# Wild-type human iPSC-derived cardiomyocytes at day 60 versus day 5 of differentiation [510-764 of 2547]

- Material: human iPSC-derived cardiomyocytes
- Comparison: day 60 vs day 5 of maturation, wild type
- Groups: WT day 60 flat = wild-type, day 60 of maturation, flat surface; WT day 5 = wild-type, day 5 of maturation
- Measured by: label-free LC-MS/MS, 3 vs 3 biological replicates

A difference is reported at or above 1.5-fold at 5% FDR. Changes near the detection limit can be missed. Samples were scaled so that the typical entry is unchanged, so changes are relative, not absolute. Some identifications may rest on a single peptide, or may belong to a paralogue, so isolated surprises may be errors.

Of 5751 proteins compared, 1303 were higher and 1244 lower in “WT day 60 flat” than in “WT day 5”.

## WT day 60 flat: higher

| gene | name | factor | q |
| --- | --- | --- | --- |
| MVP | Major vault protein | 27-fold | 0.0007 |
| ALDH9A1 | 4-trimethylaminobutyraldehyde dehydrogenase | 26-fold | 0.001 |
| HRC | Sarcoplasmic reticulum histidine-rich calcium-binding protein | 26-fold | 0.0003 |
| ACADS | Short-chain specific acyl-CoA dehydrogenase, mitochondrial | 25-fold | 0.0002 |
| PPM1K | Protein phosphatase Mn(2+)-dependent 1K | 25-fold | 0.003 |
| ENO3 | Beta-enolase | 25-fold | 0.0004 |
| CASP7 | Caspase-7 | 25-fold | 0.03 |
| SYNM | Desmuslin, isoform CRA_a | 24-fold | 0.003 |
| PYGM | Glycogen phosphorylase, muscle form | 24-fold | 1e-05 |
| SYNPO2L | Synaptopodin 2-like protein | 24-fold | 0.002 |
| CHD3 | Chromodomain-helicase-DNA-binding protein 3 | 24-fold | 0.007 |
| GPC1 | Glypican-1 | 24-fold | 0.0009 |
| CYFIP2 | Cytoplasmic FMR1-interacting protein 2 | 24-fold | 0.002 |
| MSRA | Mitochondrial peptide methionine sulfoxide reductase | 23-fold | 0.0007 |
| UQCRH | Cytochrome b-c1 complex subunit 6, mitochondrial | 23-fold | 0.0005 |
| ACTA1 | Actin, alpha skeletal muscle | 23-fold | 0.0001 |
| TIMM10B | Mitochondrial import inner membrane translocase subunit Tim10 B | 23-fold | 0.0008 |
| ACSL1 | Long-chain-fatty-acid--CoA ligase 1 | 23-fold | 0.0008 |
| GSTM2 | Glutathione S-transferase Mu 2 | 23-fold | 6e-05 |
| ZNF281 | Zinc finger protein 281 | 22-fold | 0.002 |
| GPD1L | Glycerol-3-phosphate dehydrogenase 1-like protein | 22-fold | 0.0006 |
| PLCXD3 | PI-PLC X domain-containing protein 3 | 22-fold | 0.002 |
| NIPSNAP2 | Protein NipSnap homolog 2 | 22-fold | 7e-05 |
| TOM1L2 | TOM1-like protein 2 | 22-fold | 0.0006 |
| TNNI1 | Troponin I, slow skeletal muscle | 21-fold | 4e-05 |
| PTGFRN | Prostaglandin F2 receptor negative regulator | 21-fold | 0.0002 |
| ECHDC2 | Enoyl-CoA hydratase domain-containing protein 2, mitochondrial | 21-fold | 0.001 |
| MGLL | Monoglyceride lipase | 21-fold | 0.0009 |
| ANK2 | Ankyrin-2 | 21-fold | 0.0001 |
| HERC1 | Probable E3 ubiquitin-protein ligase HERC1 | 21-fold | 0.0004 |
| MAP4 | Microtubule-associated protein | 21-fold | 0.004 |
| MTFMT | Methionyl-tRNA formyltransferase, mitochondrial | 21-fold | 0.005 |
| COL18A1 | Collagen alpha-1(XVIII) chain | 21-fold | 0.004 |
| DECR1 | 2,4-dienoyl-CoA reductase [(3E)-enoyl-CoA-producing], mitochondrial | 21-fold | 0.0003 |
| SQOR | Sulfide:quinone oxidoreductase, mitochondrial | 21-fold | 0.001 |
| ETFDH | Electron transfer flavoprotein-ubiquinone oxidoreductase, mitochondrial | 20-fold | 0.0002 |
| ASAH1 | Ceramidase | 20-fold | 8e-05 |
| PRKG1 | cGMP-dependent protein kinase 1 | 20-fold | 0.02 |
| COL12A1 | Collagen alpha-1(XII) chain | 20-fold | 0.002 |
| CLPTM1 | Putative lipid scramblase CLPTM1 | 20-fold | 0.001 |
| CAND2 | Cullin-associated NEDD8-dissociated protein 2 | 19-fold | 0.0008 |
| NIPSNAP3B | Protein NipSnap homolog 3B | 19-fold | 9e-05 |
| CYB5R1 | NADH-cytochrome b5 reductase 1 | 19-fold | 0.0001 |
| ABHD16A | Alpha/beta hydrolase domain-containing protein 16A | 19-fold | 0.008 |
| ALDH5A1 | Succinate-semialdehyde dehydrogenase, mitochondrial | 19-fold | 0.001 |
| UAP1L1 | UDP-N-acetylhexosamine pyrophosphorylase-like protein 1 | 19-fold | 0.006 |
| COL4A1 | Collagen alpha-1(IV) chain | 19-fold | 0.0009 |
| ATP1B1 | Sodium/potassium-transporting ATPase subunit beta-1 | 19-fold | 0.0001 |
| PFKP | ATP-dependent 6-phosphofructokinase, platelet type | 19-fold | 7e-05 |
| C1orf50 | Uncharacterized protein C1orf50 | 18-fold | 0.006 |
| PYGB | Glycogen phosphorylase, brain form | 18-fold | 2e-05 |
| LAMB2 | Laminin subunit beta-2 | 18-fold | 0.001 |
| RRAS | Ras-related protein R-Ras | 18-fold | 0.001 |
| MFGE8 | Lactadherin | 18-fold | 0.0007 |
| KRT7 | Keratin, type II cytoskeletal 7 | 18-fold | 0.0002 |
| MPV17 | Protein Mpv17 | 18-fold | 0.007 |
| SFRP1 | Secreted frizzled-related protein 1 | 18-fold | 0.006 |
| LAS1L | Ribosomal biogenesis protein LAS1L | 17-fold | 0.0001 |
| LAMA4 | Laminin subunit alpha-4 | 17-fold | 0.01 |
| COL1A2 | Collagen alpha-2(I) chain | 17-fold | 0.0007 |
| ACTN2 | Alpha-actinin-2 | 17-fold | 0.0001 |
| LRPAP1 | Alpha-2-macroglobulin receptor-associated protein | 17-fold | 0.002 |
| SPEG | Striated muscle preferentially expressed protein kinase | 17-fold | 0.0009 |
| SLC27A6 | Long-chain fatty acid transport protein 6 | 17-fold | 0.0004 |
| BMP7 | Bone morphogenetic protein 7 | 17-fold | 0.01 |
| PPP1R3A | Protein phosphatase 1 regulatory subunit 3A | 17-fold | 0.004 |
| CFL2 | Cofilin-2 | 17-fold | 0.0003 |
| NCAM1 | Neural cell adhesion molecule 1 | 17-fold | 0.0002 |
| PBLD | Phenazine biosynthesis-like domain-containing protein | 17-fold | 0.003 |
| IDH3A | Isocitrate dehydrogenase [NAD] subunit alpha, mitochondrial | 17-fold | 0.0001 |
| DUSP19 | Dual specificity protein phosphatase 19 | 16-fold | 0.002 |
| MDK | Midkine | 16-fold | 0.001 |
| SMYD2 | N-lysine methyltransferase SMYD2 | 16-fold | 0.003 |
| HSPA4L | Heat shock 70 kDa protein 4L | 16-fold | 0.001 |
| GPD1 | Glycerol-3-phosphate dehydrogenase [NAD(+)], cytoplasmic | 16-fold | 0.0008 |
| ITGB3 | Integrin beta-3 | 16-fold | 0.02 |
| IDH3G | Isocitrate dehydrogenase [NAD] subunit gamma, mitochondrial | 16-fold | 0.0002 |
| DMD | Dystrophin | 16-fold | 0.0002 |
| DIP2B | Disco-interacting protein 2 homolog B | 16-fold | 0.001 |
| CNN1 | Calponin-1 | 16-fold | 0.0002 |
| DMAC2 | Distal membrane-arm assembly complex protein 2 | 16-fold | 0.02 |
| XPR1 | Solute carrier family 53 member 1 | 16-fold | 0.005 |
| HK1 | Hexokinase-1 | 15-fold | 0.0001 |
| SRR | Serine racemase | 15-fold | 0.005 |
| ACSF2 | Medium-chain acyl-CoA ligase ACSF2, mitochondrial | 15-fold | 5e-05 |
| SF3B3 | Splicing factor 3B subunit 3 | 15-fold | 0.0005 |
| CCDC167 | Coiled-coil domain-containing protein 167 | 15-fold | 0.0003 |
| RFX8 | DNA-binding protein RFX8 | 15-fold | 0.03 |
| NDUFB3 | NADH dehydrogenase [ubiquinone] 1 beta subcomplex subunit 3 | 15-fold | 0.006 |

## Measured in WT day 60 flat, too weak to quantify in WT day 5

| symbol | protein | replicates detected |
| --- | --- | --- |
| MAN2A2 | Alpha-mannosidase 2x | 3/3 |
| XIRP2 | Xin actin-binding repeat-containing protein 2 | 3/3 |
| PCDHA12 | Protocadherin alpha-12 | 3/3 |
| SH2B1 | SH2B adapter protein 1 | 3/3 |

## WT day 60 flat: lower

| symbol | protein name | factor | q |
| --- | --- | --- | --- |
| PDCD2 | Programmed cell death protein 2 | 9.7-fold | 0.003 |
| FBXO30 | F-box only protein 30 | 9.7-fold | 0.002 |
| PAF1 | RNA polymerase II-associated factor 1 homolog | 9.6-fold | 0.01 |
| TAF1L | Transcription initiation factor TFIID subunit 1-like | 9.5-fold | 0.03 |
| IQGAP1 | Ras GTPase-activating-like protein IQGAP1 | 9.5-fold | 0.001 |
| CD2AP | CD2-associated protein | 9.5-fold | 0.02 |
| RCC2 | Protein RCC2 | 9.5-fold | 0.0002 |
| POU2F1 | POU domain, class 2, transcription factor 1 | 9.4-fold | 0.001 |
| UTP6 | U3 small nucleolar RNA-associated protein 6 homolog | 9.3-fold | 0.01 |
| MELK | Maternal embryonic leucine zipper kinase | 9.3-fold | 0.02 |
| TMA16 | Translation machinery-associated protein 16 | 9.2-fold | 0.009 |
| IFI16 | Gamma-interferon-inducible protein 16 | 9.2-fold | 0.03 |
| SCAF11 | Protein SCAF11 | 9.2-fold | 0.007 |
| DDX20 | Probable ATP-dependent RNA helicase DDX20 | 9.2-fold | 0.01 |
| SHKBP1 | SH3KBP1-binding protein 1 | 9.1-fold | 0.008 |
| GJA1 | Gap junction alpha-1 protein | 9.1-fold | 0.003 |
| NBN | Nibrin | 9-fold | 0.006 |
| PTPN13 | Tyrosine-protein phosphatase non-receptor type 13 | 8.9-fold | 0.002 |
| LMNTD2 | Lamin tail domain-containing protein 2 | 8.9-fold | 0.002 |
| CHD1 | Chromodomain-helicase-DNA-binding protein 1 | 8.8-fold | 0.003 |
| NCAPH | Condensin complex subunit 2 | 8.8-fold | 0.001 |
| RBM28 | RNA-binding protein 28 | 8.6-fold | 0.02 |
| ATR | Serine/threonine-protein kinase ATR | 8.5-fold | 0.003 |
| POLE | DNA polymerase epsilon catalytic subunit A | 8.5-fold | 0.003 |
| POLR2G | DNA-directed RNA polymerase II subunit RPB7 | 8.4-fold | 0.0005 |
| MALT1 | Mucosa-associated lymphoid tissue lymphoma translocation protein 1 | 8.4-fold | 0.004 |
| UGDH | UDP-glucose 6-dehydrogenase | 8.4-fold | 0.004 |
| DHCR24 | Delta(24)-sterol reductase | 8.4-fold | 0.002 |
| UMPS | Uridine 5'-monophosphate synthase | 8.4-fold | 0.01 |
| RIF1 | Telomere-associated protein RIF1 | 8.4-fold | 0.0007 |
| CHTF8 | Chromosome transmission fidelity protein 8 homolog | 8.3-fold | 0.004 |
| ANGEL2 | Protein angel homolog 2 | 8.3-fold | 0.0009 |
| TCEA1 | Transcription elongation factor A protein 1 | 8.3-fold | 0.003 |
| KPNA2 | Importin subunit alpha-1 | 8.3-fold | 0.0003 |
| TONSL | Tonsoku-like protein | 8.2-fold | 0.007 |
| DDX12P | Putative ATP-dependent DNA helicase DDX12 | 8.2-fold | 0.02 |
| G6PD | Glucose-6-phosphate 1-dehydrogenase | 8.2-fold | 0.001 |
| ACTBL2 | Beta-actin-like protein 2 | 8.2-fold | 0.003 |
| ESRP1 | Epithelial splicing regulatory protein 1 | 8.2-fold | 0.03 |
| CAD | Multifunctional protein CAD | 8.1-fold | 0.001 |
| EPCAM | Epithelial cell adhesion molecule | 8.1-fold | 0.002 |
| RWDD1 | RWD domain-containing protein 1 | 8.1-fold | 0.008 |
| TPBG | Trophoblast glycoprotein | 8.1-fold | 0.02 |
| RRP1 | Ribosomal RNA processing protein 1 homolog A | 8.1-fold | 0.002 |
| DCAF1 | DDB1- and CUL4-associated factor 1 | 8-fold | 0.006 |
| CKAP2 | Cytoskeleton-associated protein 2 | 8-fold | 0.003 |
| FLRT3 | Leucine-rich repeat transmembrane protein FLRT3 | 8-fold | 0.002 |
| SYNPR | Synaptoporin | 8-fold | 0.008 |
| CMIP | C-Maf-inducing protein | 8-fold | 0.02 |
| CHD1L | Chromodomain-helicase-DNA-binding protein 1-like | 8-fold | 0.02 |
| SNRPB2 | U2 small nuclear ribonucleoprotein B'' | 8-fold | 0.002 |
| PRIM2 | DNA primase large subunit | 7.9-fold | 0.007 |
| DCP1B | mRNA-decapping enzyme 1B | 7.9-fold | 0.02 |
| OSBPL1A | Oxysterol-binding protein-related protein 1 | 7.8-fold | 0.009 |
| KIF2C | Kinesin-like protein KIF2C | 7.8-fold | 0.001 |
| NOC3L | Nucleolar complex protein 3 homolog | 7.8-fold | 0.02 |
| PAK1IP1 | p21-activated protein kinase-interacting protein 1 | 7.7-fold | 0.02 |
| CDCA7L | Cell division cycle-associated 7-like protein | 7.7-fold | 0.005 |
| DPPA4 | Developmental pluripotency-associated protein 4 | 7.7-fold | 0.003 |
| SLC44A1 | Choline transporter-like protein 1 | 7.7-fold | 0.02 |
| EXOSC5 | Exosome complex component RRP46 | 7.7-fold | 0.005 |
| ADISSP | Adipose-secreted signaling protein | 7.7-fold | 0.006 |
| MTA3 | Metastasis-associated protein MTA3 | 7.7-fold | 0.009 |
| KRR1 | KRR1 small subunit processome component homolog | 7.7-fold | 0.01 |
| A0A0B4J2A0 | FGGY_N domain-containing protein | 7.7-fold | 0.005 |
| BMS1 | Ribosome biogenesis protein BMS1 homolog | 7.7-fold | 0.001 |
| KIAA1217 | Sickle tail protein homolog | 7.6-fold | 0.002 |
| POLR1C | DNA-directed RNA polymerases I and III subunit RPAC1 | 7.6-fold | 0.04 |
| HTATIP2 | Oxidoreductase HTATIP2 | 7.6-fold | 0.04 |
| DRAP1 | Dr1-associated corepressor | 7.6-fold | 0.03 |
| RRP9 | U3 small nucleolar RNA-interacting protein 2 | 7.6-fold | 0.01 |
| ACLY | ATP-citrate synthase | 7.6-fold | 0.0003 |
| GALNT12 | Polypeptide N-acetylgalactosaminyltransferase 12 | 7.5-fold | 0.001 |
| FMNL3 | Formin-like protein 3 | 7.5-fold | 0.04 |
| SMARCC1 | SWI/SNF complex subunit SMARCC1 | 7.5-fold | 0.0001 |
| TKT | Transketolase | 7.5-fold | 0.0001 |
| TXLNA | Alpha-taxilin | 7.5-fold | 0.004 |
| RCOR2 | REST corepressor 2 | 7.4-fold | 0.006 |
| TOE1 | Target of EGR1 protein 1 | 7.4-fold | 0.005 |
| ZC3HAV1 | Zinc finger CCCH-type antiviral protein 1 | 7.4-fold | 0.001 |
| ZMYND8 | Protein kinase C-binding protein 1 | 7.4-fold | 0.005 |
| LYAR | Cell growth-regulating nucleolar protein | 7.3-fold | 0.003 |
| MDC1 | Mediator of DNA damage checkpoint protein 1 | 7.3-fold | 0.02 |
| MAP2K7 | Dual specificity mitogen-activated protein kinase kinase 7 | 7.2-fold | 0.02 |
| WRN | Bifunctional 3'-5' exonuclease/ATP-dependent helicase WRN | 7.1-fold | 0.002 |
| RXRA | Retinoic acid receptor RXR-alpha | 7.1-fold | 0.02 |
| ORC2 | Origin recognition complex subunit 2 | 7-fold | 0.005 |
| PPM1H | Protein phosphatase 1H | 6.9-fold | 0.001 |

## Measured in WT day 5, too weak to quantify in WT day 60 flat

| gene | description | replicates detected |
| --- | --- | --- |
| NSMCE3 | Non-structural maintenance of chromosomes element 3 homolog | 3/3 |
| GINS1 | DNA replication complex GINS protein PSF1 | 3/3 |
| DUSP6 | Dual specificity protein phosphatase 6 | 3/3 |
| ENPP1 | Ectonucleotide pyrophosphatase/phosphodiesterase family member 1 | 3/3 |
| CREBBP | CREB-binding protein | 3/3 |
| WWOX | WW domain-containing oxidoreductase | 3/3 |
| BRMS1 | Breast cancer metastasis-suppressor 1 | 3/3 |
| PLPP3 | Phospholipid phosphatase 3 | 3/3 |
| COIL | Coilin | 3/3 |
| WDR49 | WD repeat-containing protein 49 | 3/3 |
| HEATR6 | HEAT repeat-containing protein 6 | 3/3 |
| GAN | Gigaxonin | 3/3 |
| ACVR2B | Activin receptor type-2B | 3/3 |
| PCGF6 | Polycomb group RING finger protein 6 | 3/3 |
| RECQL4 | DNA helicase | 3/3 |
| PRKD2 | Serine/threonine-protein kinase D2 | 3/3 |
| PLD2 | Phospholipase D2 | 3/3 |
| ZNF813 | Zinc finger protein 813 | 3/3 |
| MOB1B | MOB kinase activator 1B | 3/3 |
| ASXL2 | Putative Polycomb group protein ASXL2 | 3/3 |
| PJA1 | E3 ubiquitin-protein ligase Praja-1 | 3/3 |
| BARD1 | BRCA1-associated RING domain protein 1 | 3/3 |
| CHRD | Chordin | 3/3 |
| BUB1 | Mitotic checkpoint serine/threonine-protein kinase BUB1 | 3/3 |
| DSCC1 | Sister chromatid cohesion protein DCC1 | 3/3 |
| PAFAH2 | Platelet-activating factor acetylhydrolase 2, cytoplasmic | 3/3 |
| ENTR1 | Endosome-associated-trafficking regulator 1 | 3/3 |
| CLSTN1 | Calsyntenin-1 | 3/3 |
| HMOX1 | Heme oxygenase 1 | 3/3 |
| TFDP2 | Transcription factor Dp-2 | 3/3 |
| PI4K2B | Phosphatidylinositol 4-kinase type 2-beta | 3/3 |
| PSEN1 | Presenilin | 3/3 |
| ADNP2 | Activity-dependent neuroprotector homeobox protein 2 | 3/3 |
| SNAPC3 | snRNA-activating protein complex subunit 3 | 3/3 |
| A0A1W2PQ13 | Major facilitator superfamily domain containing 14A | 3/3 |
| LRIF1 | Ligand-dependent nuclear receptor-interacting factor 1 | 3/3 |
| MAD2L1 | Mitotic spindle assembly checkpoint protein MAD2A | 3/3 |
| HMMR | Hyaluronan mediated motility receptor | 3/3 |
| MARVELD2 | MARVEL domain-containing protein 2 | 3/3 |
| MEX3D | RNA-binding protein MEX3D | 3/3 |
| FKBPL | FK506-binding protein-like | 3/3 |
| CST3 | Cystatin-C | 3/3 |
| SVEP1 | Sushi, von Willebrand factor type A, EGF and pentraxin domain-containing protein 1 | 3/3 |
| MED21 | Mediator of RNA polymerase II transcription subunit 21 | 3/3 |
| CBLB | E3 ubiquitin-protein ligase CBL | 3/3 |
| ARID3B | AT-rich interactive domain-containing protein 3B | 3/3 |
| ARHGEF5 | Rho guanine nucleotide exchange factor 5 | 3/3 |
| SIX4 | Homeobox protein SIX4 | 3/3 |
| ZNF219 | Zinc finger protein 219 | 3/3 |
| EXOC6 | Exocyst complex component 6 | 3/3 |
| KIT | Mast/stem cell growth factor receptor Kit | 3/3 |
| EPS8L1 | Epidermal growth factor receptor kinase substrate 8-like protein 1 | 3/3 |
| PINX1 | PIN2/TERF1-interacting telomerase inhibitor 1 | 3/3 |
| FRMD6 | FERM domain-containing protein 6 | 3/3 |
| IFRD1 | Interferon-related developmental regulator 1 | 3/3 |
| ECT2 | Protein ECT2 | 3/3 |
| EIF2AK3 | Eukaryotic translation initiation factor 2-alpha kinase 3 | 3/3 |
| GCNT2 | N-acetyllactosaminide beta-1,6-N-acetylglucosaminyl-transferase | 3/3 |
| MICAL1 | [F-actin]-monooxygenase MICAL1 | 3/3 |
| ITPR2 | Inositol 1,4,5-trisphosphate-gated calcium channel ITPR2 | 3/3 |
| BCL2L12 | Bcl-2-like protein 12 | 3/3 |
| RAB25 | Ras-related protein Rab-25 | 3/3 |
| MPG | 3-methyladenine DNA glycosidase | 3/3 |
| AEBP2 | Zinc finger protein AEBP2 | 3/3 |
| BOD1L1 | Biorientation of chromosomes in cell division protein 1-like 1 | 3/3 |
| CKAP2L | Cytoskeleton-associated protein 2-like | 3/3 |
| ASTE1 | Asteroid homolog 1 (Drosophila), isoform CRA_c | 3/3 |
| EIF1AD | Eukaryotic translation initiation factor 1A domain-containing protein | 3/3 |
| PKN1 | Serine/threonine-protein kinase N1 | 3/3 |
| ENC1 | Ectoderm-neural cortex protein 1 | 3/3 |
| GEMIN8 | Gem-associated protein 8 | 3/3 |
| PATJ | InaD-like protein | 3/3 |
| CCDC81 | Coiled-coil domain-containing protein 81 | 3/3 |
| TMEM184B | Transmembrane protein 184B | 3/3 |